# SCO6085 (Aminoglycoside phosphotransferase domain-containing protein) in Streptomyces coelicolor

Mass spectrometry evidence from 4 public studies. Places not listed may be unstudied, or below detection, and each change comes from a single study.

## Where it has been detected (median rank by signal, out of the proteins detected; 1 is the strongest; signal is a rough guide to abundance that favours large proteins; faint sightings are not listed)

cultured cells  rank 790 of 1700 (3 studies, 560 to 1000)

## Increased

strain 2H1I vs wild type, in Streptomyces coelicolor colonies grown on SFM agar: 1.6x (n=3)
strain 9H1A vs wild type, in Streptomyces coelicolor colonies grown on SFM agar: 1.6x (n=3)

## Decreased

strain 8H1B vs wild type, in Streptomyces coelicolor colonies grown on SFM agar: 2x (n=3)
strain 9H1B vs wild type, in Streptomyces coelicolor colonies grown on SFM agar: 2x (n=3)